Title: Sus scrofa CNOT1 CCR4-NOT transcription complex subunit 1

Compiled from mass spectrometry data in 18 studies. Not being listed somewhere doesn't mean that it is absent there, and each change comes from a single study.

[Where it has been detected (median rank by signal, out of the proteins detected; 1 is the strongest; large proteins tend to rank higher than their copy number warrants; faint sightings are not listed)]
* anterior pituitary cells — no. 920 of 6400 (1 study)
* endometrium — no. 1100 of 5100 (1 study)
* granulosa cells — no. 940 of 3700 (2 studies, 640 to 1300)
* pituitary gland — no. 1300 of 6400 (1 study)
* oocytes — no. 880 of 1700 (1 study)
* pancreatic ductal organoids — no. 2000 of 8300 (1 study)
* caudate nucleus — no. 1600 of 5100 (1 study)
* pancreas — no. 2000 of 6500 (2 studies, 1900 to 2100)
* cecum — no. 1700 of 3500 (1 study)
* peripheral blood mononuclear cells — no. 1500 of 2800 (1 study)
* proximal colon — no. 1700 of 3500 (1 study)
* jejunum — no. 1800 of 3500 (1 study)
* right atrium — no. 2200 of 5200 (1 study)
* left atrium — no. 2300 of 5200 (1 study)
* stomach fundus — no. 1600 of 2400 (1 study)
* right ventricle — no. 2400 of 5000 (1 study)
* liver — no. 2600 of 5600 (1 study)
* left ventricle — no. 2500 of 5000 (1 study)
* lung lower lobe — no. 2100 of 3200 (1 study)
* cerebral cortex — no. 2500 of 4600 (1 study)
* lung — no. 3000 of 6100 (1 study)
* lung — no. 2700 of 4600 (1 study)
* kidney — no. 2300 of 3300 (1 study)